== Equus caballus SLC39A14 Metal cation symporter ZIP14 [A0A3Q2H807] ==

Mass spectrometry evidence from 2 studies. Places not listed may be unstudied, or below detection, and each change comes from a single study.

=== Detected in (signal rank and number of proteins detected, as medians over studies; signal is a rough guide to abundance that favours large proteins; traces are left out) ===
myofibroblasts [#1800 of 3200 (1 study)]
superficial digital flexor tendon [#2300 of 4600 (1 study)]
deep digital flexor tendon [#2400 of 3900 (1 study)]

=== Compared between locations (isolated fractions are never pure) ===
deep digital flexor tendon vs common digital extensor tendon [Equus caballus]: 1.9× higher (n=19)
superficial digital flexor tendon vs common digital extensor tendon [Equus caballus]: 2.1× higher (n=19)